# PC 16:0_22:6

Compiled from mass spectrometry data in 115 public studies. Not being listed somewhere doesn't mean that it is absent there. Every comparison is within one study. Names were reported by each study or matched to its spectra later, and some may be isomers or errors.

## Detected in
- blood plasma (Homo sapiens) | 22 studies
- blood plasma (Mus musculus) | 9 studies
- liver (Mus musculus) | 8 studies
- blood serum (Mus musculus) | 6 studies
- MIA PaCa-2 cells (Homo sapiens) | 3 studies
- feces (Mus musculus) | 3 studies
- heart (Mus musculus) | 3 studies
- blood plasma (Rattus norvegicus) | 3 studies
- blood serum (Homo sapiens) | 2 studies
- cerebrospinal fluid (Homo sapiens) | 2 studies
- left ventricle (Homo sapiens) | 2 studies
- MDA-MB-231 cells (Homo sapiens) | 2 studies
- PANC-1 cells (Homo sapiens) | 2 studies
- Hep3B cells (Homo sapiens) | 2 studies
- ear skin (Mus musculus) | 2 studies
- skeletal muscle (Mus musculus) | 2 studies
- white adipose tissue (Mus musculus) | 2 studies
- bone marrow-derived macrophages (Mus musculus) | 2 studies
- basal ganglia (Mus musculus) | 2 studies
- cerebellum (Mus musculus) | 2 studies
- cerebral cortex (Mus musculus) | 2 studies
- hippocampus (Mus musculus) | 2 studies
- hypothalamus (Mus musculus) | 2 studies
- medulla (Mus musculus) | 2 studies
- midbrain (Mus musculus) | 2 studies
- olfactory bulb (Mus musculus) | 2 studies
- pons (Mus musculus) | 2 studies
- thalamus (Mus musculus) | 2 studies
- cecal contents (Mus musculus) | 2 studies
- CD8+ T cells (Mus musculus) | 2 studies
- right ventricle (Ovis aries) | 2 studies
- right ventricle (Rattus norvegicus) | 2 studies
- skeletal muscle (Bos taurus) | 1 study
- MDCK cells (Canis lupus familiaris) | 1 study
- 1771 cells (Canis lupus familiaris) | 1 study
- 17CM98 cells (Canis lupus familiaris) | 1 study
- Abram cells (Canis lupus familiaris) | 1 study
- Angus cells (Canis lupus familiaris) | 1 study
- Bliley cells (Canis lupus familiaris) | 1 study
- C2 cells (Canis lupus familiaris) | 1 study
- CML10C2 cells (Canis lupus familiaris) | 1 study
- CML6M cells (Canis lupus familiaris) | 1 study
- CMT12 cells (Canis lupus familiaris) | 1 study
- CMT27 cells (Canis lupus familiaris) | 1 study
- CTAC cells (Canis lupus familiaris) | 1 study
- Cindy-HSA cells (Canis lupus familiaris) | 1 study
- D17 cells (Canis lupus familiaris) | 1 study
- DH82 cells (Canis lupus familiaris) | 1 study
- Den-HSA cells (Canis lupus familiaris) | 1 study
- Gracie cells (Canis lupus familiaris) | 1 study
- HMPOS cells (Canis lupus familiaris) | 1 study
- Jones cells (Canis lupus familiaris) | 1 study
- Kinsey cells (Canis lupus familiaris) | 1 study
- McKinley cells (Canis lupus familiaris) | 1 study
- Moresco cells (Canis lupus familiaris) | 1 study
- Nike cells (Canis lupus familiaris) | 1 study
- OS24 cells (Canis lupus familiaris) | 1 study
- OSA8 cells (Canis lupus familiaris) | 1 study
- PARKS cells (Canis lupus familiaris) | 1 study
- SB cells (Canis lupus familiaris) | 1 study
- STSA-1 cells (Canis lupus familiaris) | 1 study
- Tyler1 cells (Canis lupus familiaris) | 1 study
- Tyler2 cells (Canis lupus familiaris) | 1 study
- Yamane cells (Canis lupus familiaris) | 1 study
- skeletal muscle (Danio rerio) | 1 study
- HEK293 cells (Homo sapiens) | 1 study
- dried blood spots (Homo sapiens) | 1 study
- tongue (Homo sapiens) | 1 study
- dedifferentiated liposarcoma cells (Homo sapiens) | 1 study
- subcutaneous adipose tissue (Homo sapiens) | 1 study
- visceral adipose tissue (Homo sapiens) | 1 study
- fallopian tube epithelial cells (Homo sapiens) | 1 study
- ovarian cancer cells (Homo sapiens) | 1 study
- A375 cells (Homo sapiens) | 1 study
- umbilical cord blood plasma (Homo sapiens) | 1 study
- HCT116 spheroids (Homo sapiens) | 1 study
- HT-29 spheroids (Homo sapiens) | 1 study
- aortic valve (Homo sapiens) | 1 study
- U2OS cells (Homo sapiens) | 1 study
- MCF-7 cells (Homo sapiens) | 1 study
- T-47D cells (Homo sapiens) | 1 study
- A549 cells (Homo sapiens) | 1 study
- feces (Homo sapiens) | 1 study
- RCC4 cells (Homo sapiens) | 1 study
- dorsolateral prefrontal cortex (Homo sapiens) | 1 study
- HT-1080 cells (Homo sapiens) | 1 study
- brain (Mesocricetus auratus) | 1 study
- C2C12 cells (Mus musculus) | 1 study
- adrenal gland (Mus musculus) | 1 study
- brain (Mus musculus) | 1 study
- brown adipose tissue (Mus musculus) | 1 study
- eye (Mus musculus) | 1 study
- kidney (Mus musculus) | 1 study
- small intestine (Mus musculus) | 1 study
- testis (Mus musculus) | 1 study
- gastroesophageal junction (Mus musculus) | 1 study
- skin (Mus musculus) | 1 study
- blood plasma (Mus musculus with Plasmodium chabaudi) | 1 study
- cecum (Mus musculus with Escherichia coli) | 1 study
- cecum (Mus musculus) | 1 study
- retina (Mus musculus) | 1 study
- spleen B cells (Mus musculus) | 1 study
- embryonic fibroblasts (Mus musculus) | 1 study
- lung airways (Mus musculus) | 1 study
- cecal contents (Mus musculus with Eggerthella lenta) | 1 study
- large intestine contents (Mus musculus) | 1 study
- large intestine contents (Mus musculus with Eggerthella lenta) | 1 study
- small intestine contents (Mus musculus) | 1 study
- small intestine contents (Mus musculus with Eggerthella lenta) | 1 study
- cultured kidney cells (Mus musculus) | 1 study
- colon contents (Mus musculus) | 1 study
- lung (Mus musculus) | 1 study
- lung (Mus musculus with Mycobacterium tuberculosis) | 1 study
- colon mucosa (Mus musculus) | 1 study
- KPC cells (Mus musculus) | 1 study
- stomach contents (Mus musculus) | 1 study
- proximal small intestine contents (Mus musculus) | 1 study
- mid small intestine contents (Mus musculus) | 1 study
- distal small intestine contents (Mus musculus) | 1 study
- NIH-3T3 cells (Mus musculus) | 1 study
- heart ventricle (Mus musculus) | 1 study
- liver tumor (Mus musculus) | 1 study
- bronchoalveolar lavage fluid (Mus musculus) | 1 study
- mPDAC1 cells (Mus musculus) | 1 study
- pancreatic cancer cells (Mus musculus) | 1 study
- gastrocnemius muscle (Mus musculus) | 1 study
- cultured cells (Mycoplasma mycoides) | 1 study
- spleen (Myotis lucifugus) | 1 study
- spleen (Myotis lucifugus with Pseudogymnoascus destructans) | 1 study
- white adipose tissue (Myotis lucifugus) | 1 study
- optic chiasm (Xenopus laevis) | 1 study
- optic tectum (Xenopus laevis) | 1 study

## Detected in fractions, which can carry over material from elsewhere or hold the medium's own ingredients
- skeletal muscle, mitochondria (Homo sapiens) | 1 study
- endothelial cells, extracellular vesicles (Mus musculus) | 1 study
- heart, mitochondria (Mus musculus) | 1 study
- NIH-3T3 cells, nucleus (Mus musculus) | 1 study
- NIH-3T3 cells, membranes (Mus musculus) | 1 study
- skeletal muscle, mitochondria (Mus musculus) | 1 study
- blood plasma, lipoprotein fractions (Mus musculus) | 1 study
- kidney cortex, mitochondria (Rattus norvegicus) | 1 study

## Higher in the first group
- acetylated LDL preload vs untreated [bone marrow-derived macrophages from male C57BL/6J mice]: 3.3× (n=4)
- TLR3 ligand (48 h) vs untreated [bone marrow-derived macrophages from male C57BL/6J mice]: 2.5× (n=4)
- TLR4 ligand (48 h) vs untreated [bone marrow-derived macrophages from male C57BL/6J mice]: 2.2× (n=4)
- TLR9 ligand (48 h) vs untreated [bone marrow-derived macrophages from male C57BL/6J mice]: 1.6× (n=4)
- TLR3 ligand (48 h) vs no ligand, both preloaded with acetylated LDL [bone marrow-derived macrophages from male C57BL/6J mice]: 1.6× (n=4)
- TLR4 ligand (24 h) vs untreated [bone marrow-derived macrophages differentiated in culture from C57BL/6J mice]: 1.9× (n=4)
- TLR7 ligand (24 h) vs untreated [bone marrow-derived macrophages differentiated in culture from C57BL/6J mice]: 1.6× (n=4)
- TLR9 ligand (24 h) vs untreated [bone marrow-derived macrophages differentiated in culture from C57BL/6J mice]: 1.6× (n=4)
- TLR3 ligand (48 h) vs untreated [bone marrow-derived macrophages differentiated in culture from C57BL/6J mice]: 2.2× (n=4); this study has 3 more such comparisons
- TLR3 ligand (48 h) vs untreated, wild type [bone marrow-derived macrophages from C57BL/6J mice]: 2.2× (n=3)
- TLR4 ligand (48 h) vs untreated, wild type [bone marrow-derived macrophages from C57BL/6J mice]: 2.6× (n=4)
- TLR3 ligand (48 h) vs untreated, TRIF knockout [bone marrow-derived macrophages from C57BL/6J mice]: 2.1× (n=4)
- TLR3 ligand (48 h) vs untreated [bone marrow-derived macrophages from C57BL/6J mice]: 2.5× (n=4)
- TLR4 ligand (48 h) vs untreated [bone marrow-derived macrophages from C57BL/6J mice]: 2.8× (n=4)
- TLR7 ligand (48 h) vs untreated [bone marrow-derived macrophages from C57BL/6J mice]: 1.5× (n=4)
- TLR4 ligand (48 h) vs untreated, in MyD88 knockout [bone marrow-derived macrophages from C57BL/6J mice]: 3.2× (n=4)
- interferon-beta vs untreated [bone marrow-derived macrophages from C57BL/6J mice, wild-type]: 2.2× (n=4)
- TLR3 ligand vs untreated [bone marrow-derived macrophages from C57BL/6J mice, wild-type]: 2.8× (n=4)
- TLR4 ligand vs untreated [bone marrow-derived macrophages from C57BL/6J mice, wild-type]: 2× (n=4)
- TLR4 ligand plus interferon-gamma vs untreated [bone marrow-derived macrophages from C57BL/6J mice, wild-type]: 3.1× (n=4)
- TLR4 ligand plus interferon-gamma vs untreated, in IFNAR knockout cells [bone marrow-derived macrophages from C57BL/6J mice, IFNAR knockout]: 2.6× (n=4)
- Scd1-defective (Scd1 ab-2J) vs wild type [liver of 6-week-old male C57BL/6J mice]: 1.8× (n=5)
- 12 weeks after Mycobacterium tuberculosis infection vs uninfected [lung of adult female BALB/c mice]: 1.6× (n=5)
- giredestrant (7 days) vs DMSO [human MCF-7 breast cancer cells]: 1.5× (n=4)
- giredestrant (14 days) vs DMSO [human MCF-7 breast cancer cells]: 2× (n=4)
- valinomycin (10 µM, 48 h) vs vehicle [(peri)nuclear fraction of mouse NIH-3T3 fibroblasts]: 2.7× (n=3)
- valinomycin (10 µM, 48 h) vs vehicle [non-nuclear membrane fraction of mouse NIH-3T3 fibroblasts]: 2.6× (n=3)
- diabetic kidney disease vs healthy control [urine of adult human donors]: 3.8× (n=15)

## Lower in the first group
- dnPI3K transgene (homozygous) vs non-transgenic, females [atria of approximately 20-week-old female FVB/N mice]: 2× (n=10)
- dnPI3K transgene (heterozygous) vs non-transgenic, females [atria of approximately 20-week-old female FVB/N mice]: 1.6× (n=10)
- dnPI3K transgene (homozygous) vs non-transgenic, males [atria of approximately 20-week-old male FVB/N mice]: 1.9× (n=7)
- lauric acid-rich diet vs normal chow, both with vehicle [plasma of female mice with experimental autoimmune encephalomyelitis]: 2.3× (n=9)
- alkylglycerol diet vs standard chow, in non-transgenic mice [blood plasma of 26-week-old female mice]: 2× (n=11)
- LPS plus IFNγ vs untreated [bone marrow-derived macrophages from mice]: 1.7× (n=4)
- phosphoethanolamine (1 day) vs control medium [activated OT-I CD8+ T cells from mice expanded in culture]: 1.7× (n=5)
- phosphoethanolamine (3 days) vs control medium [activated OT-I CD8+ T cells from mice expanded in culture]: 1.8× (n=5)
- phosphoethanolamine (5 days) vs control medium [activated OT-I CD8+ T cells from mice expanded in culture]: 2.2× (n=5)
- Spade vs wild type at 10 weeks [ear skin of mice at 10 weeks of age]: 1.9× (n=3)
- grain-based chow vs low-fiber purified diet, both with anti-PD-1 [feces of female C57BL/6J mice bearing subcutaneous tumors]: 38× (n=6)
- high-cellulose purified diet vs low-fiber purified diet, both with anti-PD-1 [feces of female C57BL/6J mice bearing subcutaneous tumors]: 3.8× (n=6)
- high-cellulose purified diet with 8% inulin vs low-fiber purified diet, both with anti-PD-1 [feces of female C57BL/6J mice bearing subcutaneous tumors]: 7.3× (n=6)
- dilated cardiomyopathy vs non-transgenic, both on standard chow [ventricles of 26-week-old female mice]: 1.9× (n=8)
- dilated cardiomyopathy vs non-transgenic, both on standard chow [ventricles of 26-week-old male mice]: 1.9× (n=7)
- oleic acid (24 h) vs basal medium, in wild-type PNPLA3 cells [human Hep3B cells expressing wild-type PNPLA3]: 1.6× (n=12)
- oleic acid (24 h) vs basal medium, in PNPLA3(I148M) cells [human Hep3B cells expressing PNPLA3(I148M)]: 1.9× (n=12)
- SART1 knockout liver tumors vs wild type liver, at 18 months [liver tumors of male Alb-Cre mice aged 18 months vs livers of male Alb-Cre mice aged 18 months]: 1.6× (n=3)
- palbociclib (200 nM, 7 days) vs DMSO [human MCF-7 breast cancer cells]: 1.6× (n=4)
- 1 µM complex 1 (2 h) vs DMSO [human MDA-MB-231 breast cancer cells]: 1.6× (n=3)
- 3 µM complex 1 (2 h) vs DMSO [human MDA-MB-231 breast cancer cells]: 1.8× (n=3)
- 10 µM complex 1 (2 h) vs DMSO [human MDA-MB-231 breast cancer cells]: 2.3× (n=3)
- 3 µM complex 2 (2 h) vs DMSO [human MDA-MB-231 breast cancer cells]: 2.1× (n=3); this study has 2 more such comparisons
- gemcitabine-resistant vs control [human Panc1 pancreatic ductal adenocarcinoma cells]: 2.3× (n=3)
- lipid-depleted vs lipid-replete serum, in RPMI [KrasG12D; Trp53-null mouse pancreatic ductal adenocarcinoma cells (mPDAC1) cultured in RPMI-1640]: 2.2× (n=3)
- lipid-depleted vs lipid-replete serum, in TIFM [KrasG12D; Trp53-null mouse pancreatic ductal adenocarcinoma cells (mPDAC1) cultured in TIFM]: 1.8× (n=3)
- lipid-depleted vs lipid-replete serum, in TIFM + arginine [KrasG12D; Trp53-null mouse pancreatic ductal adenocarcinoma cells (mPDAC1) cultured in TIFM supplemented with 1.149 mM arginine]: 1.7× (n=3)
- Fads2 knockout vs wild type [testis of 8-10 week old male C57BL/6J mice]: 1.5× (n=3)
- dimerizer (24 h) vs untreated [human U2OS osteosarcoma cells expressing Dmr-PERK]: 1.5× (n=3)
- Alport syndrome vs diabetic kidney disease [urine of adult human donors]: 3.2× (n=15)